Small ribosomal subunit protein eS28 (RND2), Felis catus [A0ABI8ASW5]

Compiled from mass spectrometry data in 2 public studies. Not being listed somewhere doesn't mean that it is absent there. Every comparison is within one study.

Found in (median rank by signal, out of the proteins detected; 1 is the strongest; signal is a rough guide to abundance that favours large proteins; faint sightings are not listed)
  brain [#900 of 1300 (1 study)]
  renal cortex [#1500 of 2600 (1 study)]
  renal medulla [#1600 of 2400 (1 study)]